Dmel\CG10333 – RNA helicase in Drosophila melanogaster [Q9VJ74]

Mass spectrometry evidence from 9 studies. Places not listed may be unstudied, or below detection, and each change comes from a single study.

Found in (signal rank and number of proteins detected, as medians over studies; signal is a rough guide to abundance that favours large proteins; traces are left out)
- S2R+ cells  no. 1200 of 4200 (1 study)
- embryo  no. 1000 of 1600 (1 study)
- prepupa  no. 2800 of 6900 (1 study)
- head  no. 2700 of 5800 (2 studies, 2600 to 2900)
- larva  no. 2900 of 5000 (1 study)
- testis  no. 3700 of 5700 (1 study)

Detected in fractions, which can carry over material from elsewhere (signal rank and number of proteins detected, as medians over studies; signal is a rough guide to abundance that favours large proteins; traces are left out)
- embryo, nucleus  no. 490 of 3600 (1 study)
- Kc167 cells, nucleus  no. 610 of 3600 (1 study)

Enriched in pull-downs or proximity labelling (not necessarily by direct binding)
- SmD3::HA pull-down vs no-tag control, in anti-HA pull-downs from wing imaginal discs of third-instar Drosophila melanogaster larvae: 6.7x (n=4)